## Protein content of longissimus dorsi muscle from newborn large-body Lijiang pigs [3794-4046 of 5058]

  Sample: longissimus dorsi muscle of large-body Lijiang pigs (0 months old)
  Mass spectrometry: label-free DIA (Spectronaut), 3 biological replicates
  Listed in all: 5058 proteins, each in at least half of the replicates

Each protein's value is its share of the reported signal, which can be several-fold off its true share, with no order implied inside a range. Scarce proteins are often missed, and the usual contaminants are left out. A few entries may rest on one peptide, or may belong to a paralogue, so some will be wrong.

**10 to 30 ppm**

| gene | protein id | description |
| --- | --- | --- |
| AAK1 | ENSSSCP00000064052.1 | AP2 associated kinase 1 |
| ABCB10 | ENSSSCP00000010865.4 | ATP binding cassette subfamily B member 10 |
| ABI2 | ENSSSCP00000037920.1 | abl interactor 2 |
| ABR | ENSSSCP00000018863.3 | ABR activator of RhoGEF and GTPase |
| ACACA | ENSSSCP00000053665.3 | acetyl-CoA carboxylase alpha |
| ACSS1 | ENSSSCP00000078290.1 | acyl-CoA synthetase short chain family member 1 |
| ADCYAP1 | ENSSSCP00000054892.1 | adenylate cyclase activating polypeptide 1 |
| ADD2 | ENSSSCP00000066900.2 | adducin 2 |
| ADGRF5 | ENSSSCP00000001882.5 | adhesion G protein-coupled receptor F5 |
| AGPS | ENSSSCP00000077881.1 | alkylglycerone phosphate synthase |
| AGRN | ENSSSCP00000023132.3 | agrin |
| AKAP8 | ENSSSCP00000014710.5 | A-kinase anchoring protein 8 |
| ALDH18A1 | ENSSSCP00000011182.2 | aldehyde dehydrogenase 18 family member A1 |
| ALDH1A2 | ENSSSCP00000024476.2 | aldehyde dehydrogenase 1 family member A2 |
| ALKBH3 | ENSSSCP00000051196.1 | alkB homolog 3, alpha-ketoglutarate dependent dioxygenase |
| ALPL | ENSSSCP00000058920.3 | alkaline phosphatase, biomineralization associated |
| AP1S1 | ENSSSCP00000028070.2 | adaptor related protein complex 1 subunit sigma 1 |
| AP3M1 | ENSSSCP00000010999.3 | adaptor related protein complex 3 subunit mu 1 |
| AP3S1 | ENSSSCP00000035966.1 | adaptor related protein complex 3 subunit sigma 1 |
| APBB2 | ENSSSCP00000041391.2 | amyloid beta protein binding family B member 2 |
| ARHGAP17 | ENSSSCP00000042886.3 | Rho GTPase activating protein 17 |
| ARRB1 | ENSSSCP00000037071.2 | arrestin beta 1 |
| ASL | ENSSSCP00000008264.2 | argininosuccinate lyase |
| AUP1 | ENSSSCP00000008826.3 | AUP1 lipid droplet regulating VLDL assembly factor |
| BID | Q4JHS0 | BH3-interacting domain death agonist |
| C19orf47 | ENSSSCP00000034043.2 | chromosome 6 C19orf47 homolog |
| CAPN7 | ENSSSCP00000021370.4 | calpain 7 |
| CASK | ENSSSCP00000030793.3 | calcium/calmodulin dependent serine protein kinase |
| CCDC8 | ENSSSCP00000058680.1 | coiled-coil domain containing 8 |
| CCN2 | ENSSSCP00000004525.2 | cellular communication network factor 2 |
| CDKN1C | ENSSSCP00000040543.1 | cyclin dependent kinase inhibitor 1C |
| CDS2 | ENSSSCP00000021121.2 | CDP-diacylglycerol synthase 2 |
| CERT1 | ENSSSCP00000023319.3 | ceramide transporter 1 |
| CETN2 | ENSSSCP00000013564.3 | centrin 2 |
| CFAP418 | ENSSSCP00000053565.1 | cilia and flagella associated protein 418 |
| CFDP1 | ENSSSCP00000043796.2 | craniofacial development protein 1 |
| CHMP2B | ENSSSCP00000012782.3 | charged multivesicular body protein 2B |
| CLCN7 | ENSSSCP00000021648.3 | chloride voltage-gated channel 7 |
| CLPB | ENSSSCP00000035214.2 | caseinolytic mitochondrial matrix peptidase chaperone subunit B |
| CMC4 | ENSSSCP00000076247.1 | C-X9-C motif containing 4 |
| CNNM3 | ENSSSCP00000008756.4 | cyclin and CBS domain divalent metal cation transport mediator 3 |
| COL16A1 | ENSSSCP00000003907.4 | collagen type XVI alpha 1 chain |
| COMMD1 | ENSSSCP00000008940.5 | copper metabolism domain containing 1 |
| CSNK1E | ENSSSCP00000047500.2 | casein kinase 1 epsilon |
| CST3 | ENSSSCP00000053827.1 | cystatin C |
| CTDSP1 | ENSSSCP00000042903.2 | CTD small phosphatase 1 |
| CUEDC2 | ENSSSCP00000057302.1 | CUE domain containing 2 |
| CWF19L1 | ENSSSCP00000011241.3 | CWF19 like cell cycle control factor 1 |
| CYBC1 | ENSSSCP00000018144.2 | cytochrome b-245 chaperone 1 |
| DCP1A | ENSSSCP00000063567.2 | decapping mRNA 1A |
| DDX18 | ENSSSCP00000019922.2 | DEAD-box helicase 18 |
| DHPS | ENSSSCP00000014593.2 | deoxyhypusine synthase |
| DST | ENSSSCP00000033447.1 | dystonin |
| DZIP1 | ENSSSCP00000081079.1 | DAZ interacting zinc finger protein 1 |
| ECHDC2 | ENSSSCP00000067697.1 | enoyl-CoA hydratase domain containing 2 |
| EFL1 | ENSSSCP00000001959.3 | elongation factor like GTPase 1 |
| EML4 | ENSSSCP00000009035.4 | EMAP like 4 |
| ENSSSCP00000003345.2 | ENSSSCP00000003345.2 | nectin cell adhesion molecule 2 |
| ENSSSCP00000019205.2 | ENSSSCP00000019205.2 |  |
| ENSSSCP00000030747.3 | ENSSSCP00000030747.3 |  |
| ENSSSCP00000033106.1 | ENSSSCP00000033106.1 | factor interacting with PAPOLA and CPSF1 |
| ENSSSCP00000034035.1 | ENSSSCP00000034035.1 |  |
| ENSSSCP00000034780.1 | ENSSSCP00000034780.1 | ADP ribosylation factor 1 |
| ENSSSCP00000042783.2 | ENSSSCP00000042783.2 |  |
| ENSSSCP00000053347.2 | ENSSSCP00000053347.2 |  |
| ENSSSCP00000053992.2 | ENSSSCP00000053992.2 | protein O-fucosyltransferase 2 |
| ENSSSCP00000066129.1 | ENSSSCP00000066129.1 |  |
| ENSSSCP00000066201.1 | ENSSSCP00000066201.1 | SRA stem-loop interacting RNA binding protein |
| ENSSSCP00000066583.2 | ENSSSCP00000066583.2 | golgin A4 |
| ENSSSCP00000066624.1 | ENSSSCP00000066624.1 | eukaryotic translation initiation factor 3 subunit K |
| ENSSSCP00000071951.2 | ENSSSCP00000071951.2 |  |
| ENSSSCP00000075692.1 | ENSSSCP00000075692.1 |  |
| ENSSSCP00000077527.1 | ENSSSCP00000077527.1 |  |
| ENSSSCP00000081040.1 | ENSSSCP00000081040.1 |  |
| ESAM | ENSSSCP00000016122.3 | endothelial cell adhesion molecule |
| EXOC6B | ENSSSCP00000026840.3 | exocyst complex component 6B |
| EXOSC1 | ENSSSCP00000064588.2 | exosome component 1 |
| F10 | ENSSSCP00000010205.2 | coagulation factor X |
| FAM50A | ENSSSCP00000024818.2 | family with sequence similarity 50 member A |
| FBXO22 | ENSSSCP00000058657.1 | F-box protein 22 |
| FBXO3 | ENSSSCP00000014140.4 | F-box protein 3 |
| FCHO2 | ENSSSCP00000045743.2 | FCH and mu domain containing endocytic adaptor 2 |
| FKBP15 | ENSSSCP00000065461.2 | FKBP prolyl isomerase family member 15 |
| FLAD1 | ENSSSCP00000006967.5 | flavin adenine dinucleotide synthetase 1 |
| FOSL2 | ENSSSCP00000031868.1 | FOS like 2, AP-1 transcription factor subunit |
| FSTL1 | ENSSSCP00000049517.2 | follistatin like 1 |
| GFPT2 | ENSSSCP00000014897.3 | glutamine-fructose-6-phosphate transaminase 2 |
| GIGYF2 | ENSSSCP00000046655.3 | GRB10 interacting GYF protein 2 |
| GIPC1 | ENSSSCP00000039966.3 | GIPC PDZ domain containing family member 1 |
| GIT2 | ENSSSCP00000024045.4 |  |
| GLTP | ENSSSCP00000065096.2 | glycolipid transfer protein |
| GMFG | ENSSSCP00000047607.2 | glia maturation factor gamma |
| GOLGA3 | ENSSSCP00000010394.5 | golgin A3 |
| GOLGA5 | ENSSSCP00000040554.2 | golgin A5 |
| GRN | ENSSSCP00000018389.2 | granulin |
| GSK3B | ENSSSCP00000046229.3 | glycogen synthase kinase 3 beta |
| GTPBP1 | ENSSSCP00000041084.2 | GTP binding protein 1 |
| HDAC6 | ENSSSCP00000033522.1 | histone deacetylase 6 |
| HGFAC | ENSSSCP00000009274.3 | HGF activator |
| HMGN4 | ENSSSCP00000024716.1 | high mobility group nucleosomal binding domain 4 |
| HSDL1 | ENSSSCP00000034777.2 | hydroxysteroid dehydrogenase like 1 |
| HTATSF1 | ENSSSCP00000021619.2 | HIV-1 Tat specific factor 1 |
| IGFBP7 | ENSSSCP00000009507.4 | insulin like growth factor binding protein 7 |
| IKBKG | A9QT41 | NF-kappa-B essential modulator |
| IPO4 | ENSSSCP00000065019.2 | importin 4 |
| ISG15 | ENSSSCP00000041015.1 | ISG15 ubiquitin like modifier |
| ITIH5 | ENSSSCP00000011869.3 | inter-alpha-trypsin inhibitor heavy chain 5 |
| IWS1 | ENSSSCP00000056220.2 | interacts with SUPT6H, CTD assembly factor 1 |
| JCAD | ENSSSCP00000019738.3 | junctional cadherin 5 associated |
| JPT1 | ENSSSCP00000018236.3 | Jupiter microtubule associated homolog 1 |
| KANK4 | ENSSSCP00000057017.2 | KN motif and ankyrin repeat domains 4 |
| LARP4 | ENSSSCP00000029100.3 | La ribonucleoprotein 4 |
| LIG3 | ENSSSCP00000019628.4 | DNA ligase 3 |
| LIPE | ENSSSCP00000003269.3 | lipase E, hormone sensitive type |
| LMF1 | ENSSSCP00000034329.3 | lipase maturation factor 1 |
| LPGAT1 | ENSSSCP00000049286.2 | lysophosphatidylglycerol acyltransferase 1 |
| LRIG1 | ENSSSCP00000012255.4 | leucine rich repeats and immunoglobulin like domains 1 |
| LRRC2 | ENSSSCP00000023035.2 | leucine rich repeat containing 2 |
| LSM5 | ENSSSCP00000025145.1 | LSM5 homolog, U6 small nuclear RNA and mRNA degradation associated |
| LYRM1 | ENSSSCP00000008382.3 | LYR motif containing 1 |
| MAPRE2 | ENSSSCP00000004046.5 | microtubule associated protein RP/EB family member 2 |
| MARK3 | ENSSSCP00000026863.2 | microtubule affinity regulating kinase 3 |
| MCL1 | ENSSSCP00000037645.3 | MCL1 apoptosis regulator, BCL2 family member |
| MED20 | ENSSSCP00000037006.1 | mediator complex subunit 20 |
| MFN1 | ENSSSCP00000038468.1 | mitofusin 1 |
| MGMT | ENSSSCP00000011466.2 | O-6-methylguanine-DNA methyltransferase |
| MIDEAS | ENSSSCP00000002549.3 | mitotic deacetylase associated SANT domain protein |
| MLYCD | ENSSSCP00000058067.1 | malonyl-CoA decarboxylase |
| MMP2 | ENSSSCP00000003049.3 | matrix metallopeptidase 2 |
| MON2 | ENSSSCP00000074959.1 | MON2 homolog, regulator of endosome-to-Golgi trafficking |
| MOSPD1 | ENSSSCP00000013485.3 | motile sperm domain containing 1 |
| MRPL16 | ENSSSCP00000013952.3 | mitochondrial ribosomal protein L16 |
| MRPL4 | ENSSSCP00000050437.2 | mitochondrial ribosomal protein L4 |
| MRPL9 | ENSSSCP00000026577.1 | mitochondrial ribosomal protein L9 |
| MRPS31 | ENSSSCP00000010002.3 | mitochondrial ribosomal protein S31 |
| MRPS7 | ENSSSCP00000031553.1 | mitochondrial ribosomal protein S7 |
| MSH6 | ENSSSCP00000023698.2 | mutS homolog 6 |
| MTMR2 | ENSSSCP00000015894.4 | myotubularin related protein 2 |
| MTOR | ENSSSCP00000003699.4 | mechanistic target of rapamycin kinase |
| MTSS1 | ENSSSCP00000006383.5 | MTSS I-BAR domain containing 1 |
| MTX3 | ENSSSCP00000015011.4 | metaxin 3 |
| NAA25 | ENSSSCP00000010554.4 | N-alpha-acetyltransferase 25, NatB auxiliary subunit |
| NAAA | ENSSSCP00000009575.3 | N-acylethanolamine acid amidase |
| NADK2 | ENSSSCP00000017835.3 | NAD kinase 2, mitochondrial |
| NDN | ENSSSCP00000048614.1 | necdin, MAGE family member |
| NDUFAF4 | ENSSSCP00000004685.2 | NADH:ubiquinone oxidoreductase complex assembly factor 4 |
| NELFE | ENSSSCP00000067002.1 | negative elongation factor complex member E |
| NEO1 | ENSSSCP00000033950.1 | neogenin 1 |
| NLE1 | ENSSSCP00000027429.3 | notchless homolog 1 |
| NPC1 | ENSSSCP00000004014.4 | NPC intracellular cholesterol transporter 1 |
| NT5DC3 | ENSSSCP00000061572.1 | 5'-nucleotidase domain containing 3 |
| NUBPL | ENSSSCP00000049559.2 | NUBP iron-sulfur cluster assembly factor, mitochondrial |
| NUP37 | ENSSSCP00000056920.2 | nucleoporin 37 |
| OGT | ENSSSCP00000028433.3 | O-linked N-acetylglucosamine (GlcNAc) transferase |
| OMA1 | ENSSSCP00000027993.3 | OMA1 zinc metallopeptidase |
| OTULIN | ENSSSCP00000065867.1 | OTU deubiquitinase with linear linkage specificity |
| OXR1 | ENSSSCP00000059010.1 | oxidation resistance 1 |
| PAPLN | ENSSSCP00000002540.3 | papilin, proteoglycan like sulfated glycoprotein |
| PAPSS1 | ENSSSCP00000039809.3 | 3'-phosphoadenosine 5'-phosphosulfate synthase 1 |
| PDPK1 | ENSSSCP00000008609.3 | 3-phosphoinositide dependent protein kinase 1 |
| PEX14 | ENSSSCP00000003691.2 | peroxisomal biosis factor 14 |
| PEX19 | ENSSSCP00000030820.3 | peroxisomal biosis factor 19 |
| PHAX | ENSSSCP00000034615.1 | phosphorylated adaptor for RNA export |
| PIGL | ENSSSCP00000038291.1 | phosphatidylinositol glycan anchor biosynthesis class L |
| PLIN5 | ENSSSCP00000062052.1 | perilipin 5 |
| PNPLA6 | ENSSSCP00000014423.4 | patatin like phospholipase domain containing 6 |
| POP7 | ENSSSCP00000008193.2 | POP7 homolog, ribonuclease P/MRP subunit |
| PPP1R3B | ENSSSCP00000019636.2 | protein phosphatase 1 regulatory subunit 3B |
| PPP1R9B | ENSSSCP00000018637.4 | protein phosphatase 1 regulatory subunit 9B |
| PPP2R5B | ENSSSCP00000013841.2 | protein phosphatase 2 regulatory subunit B'beta |
| PPP2R5C | ENSSSCP00000002749.4 | protein phosphatase 2 regulatory subunit B'gamma |
| PRKCA | ENSSSCP00000018296.4 | protein kinase C alpha |
| PRKRA | ENSSSCP00000039031.1 | protein activator of interferon induced protein kinase EIF2AK2 |
| PRPSAP1 | ENSSSCP00000018208.2 | phosphoribosyl pyrophosphate synthetase associated protein 1 |
| PSME3 | ENSSSCP00000047936.2 | proteasome activator subunit 3 |
| PSMG3 | ENSSSCP00000008069.2 | proteasome assembly chaperone 3 |
| PTBP2 | ENSSSCP00000007334.4 | polypyrimidine tract binding protein 2 |
| PTPRA | ENSSSCP00000007628.5 | protein tyrosine phosphatase receptor type A |
| PUM1 | ENSSSCP00000003895.4 | pumilio RNA binding family member 1 |
| PUS1 | ENSSSCP00000051131.1 | pseudouridine synthase 1 |
| QSOX1 | ENSSSCP00000016471.2 | quiescin sulfhydryl oxidase 1 |
| RAB3D | ENSSSCP00000057324.2 | RAB3D, member RAS onco family |
| RABEP1 | ENSSSCP00000038411.3 | rabaptin, RAB GTPase binding effector protein 1 |
| RAI14 | ENSSSCP00000017821.4 | retinoic acid induced 14 |
| RARS2 | ENSSSCP00000004646.3 | arginyl-tRNA synthetase 2, mitochondrial |
| RASIP1 | ENSSSCP00000023832.3 | Ras interacting protein 1 |
| RAVER1 | ENSSSCP00000014510.4 | ribonucleoprotein, PTB binding 1 |
| RBBP5 | ENSSSCP00000016213.4 | RB binding protein 5, histone lysine methyltransferase complex subunit |
| RCC2 | ENSSSCP00000031892.1 | regulator of chromosome condensation 2 |
| REEP1 | ENSSSCP00000056499.1 | receptor accessory protein 1 |
| REPS1 | ENSSSCP00000004479.3 | RALBP1 associated Eps domain containing 1 |
| RHAG | ENSSSCP00000001892.4 | Rh associated glycoprotein |
| RIOX2 | ENSSSCP00000031212.1 | ribosomal oxygenase 2 |
| RIPK2 | ENSSSCP00000028599.3 | receptor interacting serine/threonine kinase 2 |
| RNF170 | ENSSSCP00000055094.1 | ring finger protein 170 |
| RNF20 | ENSSSCP00000019405.2 | ring finger protein 20 |
| RNPS1 | ENSSSCP00000032442.2 | RNA binding protein with serine rich domain 1 |
| RPA2 | ENSSSCP00000003887.4 | replication protein A2 |
| RPP38 | ENSSSCP00000072532.1 | ribonuclease P/MRP subunit p38 |
| RRAGB | ENSSSCP00000023155.3 | Ras related GTP binding B |
| RTN4IP1 | ENSSSCP00000004719.5 | reticulon 4 interacting protein 1 |
| RUFY1 | ENSSSCP00000060546.1 | RUN and FYVE domain containing 1 |
| SCN1B | ENSSSCP00000027217.4 | sodium voltage-gated channel beta subunit 1 |
| SEC24A | ENSSSCP00000048370.1 | SEC24 homolog A, COPII coat complex component |
| SEPTIN5 | ENSSSCP00000028931.4 | septin 5 |
| SIN3A | ENSSSCP00000040790.1 | SIN3 transcription regulator family member A |
| SLC1A5 | ENSSSCP00000003361.3 | solute carrier family 1 member 5 |
| SLC25A13 | ENSSSCP00000032022.3 | solute carrier family 25 member 13 |
| SLC27A4 | ENSSSCP00000006051.4 | solute carrier family 27 member 4 |
| SLC2A1 | P20303 | Solute carrier family 2, facilitated glucose transporter member 1 |
| SMAD5 | ENSSSCP00000015232.4 | SMAD family member 5 |
| SMARCD3 | ENSSSCP00000017415.5 | SWI/SNF related, matrix associated, actin dependent regulator of chromatin, subfamily d, member 3 |
| SNAP29 | ENSSSCP00000010767.2 | synaptosome associated protein 29 |
| SPART | ENSSSCP00000009983.5 | spartin |
| SPATS2L | ENSSSCP00000045728.3 | spermatosis associated serine rich 2 like |
| SRR | ENSSSCP00000051379.2 | serine racemase |
| STK24 | ENSSSCP00000010157.4 | serine/threonine kinase 24 |
| STRIP1 | ENSSSCP00000007267.3 | striatin interacting protein 1 |
| STX8 | ENSSSCP00000037768.2 | syntaxin 8 |
| SUOX | ENSSSCP00000000396.4 | sulfite oxidase |
| SYMPK | ENSSSCP00000003349.3 | symplekin scaffold protein |
| TAP1 | ENSSSCP00000001588.2 | transporter 1, ATP binding cassette subfamily B member |
| TENM3 | ENSSSCP00000027656.3 | teneurin transmembrane protein 3 |
| TGFBR3 | ENSSSCP00000058532.3 | transforming growth factor beta receptor 3 |
| THOC2 | ENSSSCP00000039198.2 | THO complex 2 |
| THOC6 | ENSSSCP00000031297.2 | THO complex 6 |
| THSD4 | ENSSSCP00000005355.3 | thrombospondin type 1 domain containing 4 |
| TIMP1 | ENSSSCP00000013066.2 | TIMP metallopeptidase inhibitor 1 |
| TMEM87A | ENSSSCP00000005100.3 | transmembrane protein 87A |
| TOP2A | O46374 | DNA topoisomerase 2-alpha |
| TOP2B | ENSSSCP00000011962.4 | DNA topoisomerase II beta |
| TUBB3 | ENSSSCP00000071865.2 | tubulin beta 3 class III |
| TUBB4A | ENSSSCP00000075431.1 | tubulin beta 4A class IVa |
| UBAP1 | ENSSSCP00000011713.4 | ubiquitin associated protein 1 |
| UBE4B | ENSSSCP00000003682.4 | ubiquitination factor E4B |
| UCKL1 | ENSSSCP00000042073.2 | uridine-cytidine kinase 1 like 1 |
| UNC45A | ENSSSCP00000060080.2 | unc-45 myosin chaperone A |
| USP2 | ENSSSCP00000038807.3 | ubiquitin specific peptidase 2 |
| VPS33A | ENSSSCP00000031359.1 | VPS33A core subunit of CORVET and HOPS complexes |
| VPS37B | ENSSSCP00000021782.2 | VPS37B subunit of ESCRT-I |
| WDR13 | ENSSSCP00000026037.2 | WD repeat domain 13 |
| WDR4 | ENSSSCP00000021414.1 | WD repeat domain 4 |
| WDR48 | ENSSSCP00000012007.5 | WD repeat domain 48 |
| WTAP | ENSSSCP00000004376.3 | WT1 associated protein |
| XPOT | ENSSSCP00000038990.2 | exportin for tRNA |
| XRN2 | ENSSSCP00000007572.4 | 5'-3' exoribonuclease 2 |
| YARS2 | ENSSSCP00000026658.3 | tyrosyl-tRNA synthetase 2 |
| ZC3H4 | ENSSSCP00000060483.2 | zinc finger CCCH-type containing 4 |
| ZCCHC8 | ENSSSCP00000010454.4 | zinc finger CCHC-type containing 8 |
| ZFP36L2 | ENSSSCP00000038826.1 | ZFP36 ring finger protein like 2 |
| ZFP91 | ENSSSCP00000013987.5 | ZFP91 zinc finger protein, atypical E3 ubiquitin ligase |
| ZNRD2 | ENSSSCP00000025435.1 | zinc ribbon domain containing 2 |
| ZW10 | ENSSSCP00000015975.3 | zw10 kinetochore protein |